# BT_1419 – DUF4625 domain-containing protein in Bacteroides thetaiotaomicron [Q8A7V5]

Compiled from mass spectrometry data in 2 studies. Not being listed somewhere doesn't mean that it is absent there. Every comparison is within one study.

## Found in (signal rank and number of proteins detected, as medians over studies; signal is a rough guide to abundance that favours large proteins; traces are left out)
* cultured cells (Bacteroides thetaiotaomicron with Agathobacter rectalis)  no. 820 of 2000 (1 study)
* cultured cells  no. 920 of 2000 (1 study)

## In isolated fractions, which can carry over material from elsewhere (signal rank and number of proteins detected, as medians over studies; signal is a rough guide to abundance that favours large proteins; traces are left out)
* cultured cells, membranes  no. 760 of 3200 (1 study)